Hoxa5 (Homeobox protein Hox-A5) in Mus musculus [P09021]

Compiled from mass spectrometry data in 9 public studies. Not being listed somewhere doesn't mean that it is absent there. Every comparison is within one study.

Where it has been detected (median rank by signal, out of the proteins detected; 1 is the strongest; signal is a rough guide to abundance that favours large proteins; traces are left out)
* brown adipose tissue — rank 3100 of 7900 (1 study)
* lung — rank 4200 of 8400 (3 studies, 3500 to 4300)
* neural progenitor cells — rank 3800 of 6300 (1 study)
* kidney glomerulus — rank 5400 of 8800 (1 study)

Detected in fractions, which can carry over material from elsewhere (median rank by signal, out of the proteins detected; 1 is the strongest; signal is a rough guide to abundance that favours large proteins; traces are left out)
* lung, nuclear extract — rank 1700 of 7400 (1 study)

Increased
* Foxn1 overexpression vs GFP control, both in normoxia — cultured mouse keratinocytes co-cultured with dermal fibroblasts — 2.8×
* Foxn1 overexpression vs GFP control, both in hypoxia — cultured mouse keratinocytes co-cultured with dermal fibroblasts — 6.8×

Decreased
* low arginine vs normal arginine medium, both with DMSO — mouse MBEC4 brain microvascular endothelial cells — 1.9× (n=3)
* low arginine vs normal arginine medium, both with GCN2iB — mouse MBEC4 brain microvascular endothelial cells — 1.5× (n=3)

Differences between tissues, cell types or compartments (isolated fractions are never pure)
* lung vs liver, ZT7 — Mus musculus nuclear extract — quantified only in Lung ZT7 (n=3)
* lung vs liver, ZT10 — Mus musculus nuclear extract — quantified only in Lung ZT10 (n=3)